Malate dehydrogenase (Os04g0551200) in Oryza sativa

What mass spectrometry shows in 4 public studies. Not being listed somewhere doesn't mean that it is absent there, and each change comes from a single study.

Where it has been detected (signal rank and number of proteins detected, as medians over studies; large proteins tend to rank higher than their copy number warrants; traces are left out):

  shoot (Oryza sativa with Rhizoctonia solani); #1700 of 4300 (1 study)
  shoot; #1700 of 4300 (1 study)
  seedling; #1800 of 4200 (1 study)
  leaf; #3400 of 7000 (2 studies, 2900 to 4000)

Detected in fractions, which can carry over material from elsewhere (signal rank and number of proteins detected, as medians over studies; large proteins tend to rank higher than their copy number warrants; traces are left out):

  shoot, extracellular vesicles (Oryza sativa with Rhizoctonia solani); #590 of 3300 (1 study)
  shoot, extracellular vesicles; #720 of 3900 (1 study)